TG 22:5_34:0

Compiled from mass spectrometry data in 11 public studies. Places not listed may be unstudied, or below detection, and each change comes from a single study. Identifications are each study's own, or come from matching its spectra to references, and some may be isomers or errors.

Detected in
- blood plasma (Homo sapiens)  3 studies
- blood serum (Homo sapiens)  1 study
- umbilical cord blood plasma (Homo sapiens)  1 study
- MCF-7 cells (Homo sapiens)  1 study
- T-47D cells (Homo sapiens)  1 study
- A549 cells (Homo sapiens)  1 study
- bone marrow-derived macrophages (Mus musculus)  1 study
- liver tumor (Mus musculus)  1 study
- liver (Mus musculus)  1 study
- white adipose tissue (Myotis lucifugus)  1 study

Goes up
- acetylated LDL preload vs untreated, in bone marrow-derived macrophages from male C57BL/6J mice: 12× (n=4)
- TLR3 ligand (48 h) vs untreated, in bone marrow-derived macrophages from male C57BL/6J mice: 27× (n=4)
- TLR4 ligand (48 h) vs untreated, in bone marrow-derived macrophages from male C57BL/6J mice: 34× (n=4)
- TLR3 ligand (48 h) vs no ligand, both preloaded with acetylated LDL, in bone marrow-derived macrophages from male C57BL/6J mice: 3.2× (n=4); this study has 2 more such comparisons
- TLR3 ligand (24 h) vs untreated, in bone marrow-derived macrophages differentiated in culture from C57BL/6J mice: 8.2× (n=4)
- TLR4 ligand (24 h) vs untreated, in bone marrow-derived macrophages differentiated in culture from C57BL/6J mice: 5.8× (n=4)
- TLR3 ligand (48 h) vs untreated, in bone marrow-derived macrophages differentiated in culture from C57BL/6J mice: 27× (n=4)
- TLR4 ligand (48 h) vs untreated, in bone marrow-derived macrophages differentiated in culture from C57BL/6J mice: 14× (n=4)
- TLR7 ligand (48 h) vs untreated, in bone marrow-derived macrophages differentiated in culture from C57BL/6J mice: 2.2× (n=4)
- TLR2 ligand (48 h) vs untreated, wild type, in bone marrow-derived macrophages from C57BL/6J mice: 1.7× (n=4)
- TLR3 ligand (48 h) vs untreated, wild type, in bone marrow-derived macrophages from C57BL/6J mice: 27× (n=3)
- TLR4 ligand (48 h) vs untreated, wild type, in bone marrow-derived macrophages from C57BL/6J mice: 23× (n=4)
- TLR3 ligand (48 h) vs untreated, TRIF knockout, in bone marrow-derived macrophages from C57BL/6J mice: 1.7× (n=4)
- TLR4 ligand (48 h) vs untreated, TRIF knockout, in bone marrow-derived macrophages from C57BL/6J mice: 2.8× (n=3)
- TLR3 ligand (48 h) vs untreated, in bone marrow-derived macrophages from C57BL/6J mice: 53× (n=4)
- TLR4 ligand (48 h) vs untreated, in bone marrow-derived macrophages from C57BL/6J mice: 18× (n=4)
- TLR7 ligand (48 h) vs untreated, in bone marrow-derived macrophages from C57BL/6J mice: 7.7× (n=4)
- TLR9 ligand (48 h) vs untreated, in bone marrow-derived macrophages from C57BL/6J mice: 2.6× (n=4)
- TLR4 ligand (48 h) vs untreated, in MyD88 knockout, in bone marrow-derived macrophages from C57BL/6J mice: 3.9× (n=4)
- interferon-beta vs untreated, in bone marrow-derived macrophages from C57BL/6J mice, wild-type: 1.6× (n=4)
- interferon-gamma vs untreated, in bone marrow-derived macrophages from C57BL/6J mice, wild-type: 2.3× (n=4)
- TLR3 ligand vs untreated, in bone marrow-derived macrophages from C57BL/6J mice, wild-type: 24× (n=4)
- TLR4 ligand vs untreated, in bone marrow-derived macrophages from C57BL/6J mice, wild-type: 8.5× (n=4); this study has 2 more such comparisons
- giredestrant (7 days) vs DMSO, in human MCF-7 breast cancer cells: 3× (n=4)
- giredestrant (14 days) vs DMSO, in human MCF-7 breast cancer cells: 1.8× (n=4)
- giredestrant (1 nM, 7 days) vs DMSO, in human MCF-7 breast cancer cells: 4.3× (n=4)
- palbociclib (200 nM, 7 days) vs DMSO, in human MCF-7 breast cancer cells: 2.4× (n=4)
- giredestrant plus palbociclib (7 days) vs DMSO, in human MCF-7 breast cancer cells: 13× (n=4)
- giredestrant (1 nM, 7 days) vs DMSO, in human T-47D breast cancer cells: 2× (n=4)
- palbociclib (200 nM, 7 days) vs DMSO, in human T-47D breast cancer cells: 1.7× (n=4)
- giredestrant plus palbociclib (7 days) vs DMSO, in human T-47D breast cancer cells: 2.8× (n=4)

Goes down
- TLR2 ligand (48 h) vs untreated, in bone marrow-derived macrophages from male C57BL/6J mice: 2.2× (n=4)
- TLR9 ligand (48 h) vs untreated, in bone marrow-derived macrophages from male C57BL/6J mice: 2.4× (n=4)
- TLR4 ligand vs untreated, in IFNAR knockout cells, in bone marrow-derived macrophages from C57BL/6J mice, IFNAR knockout: 1.9× (n=4)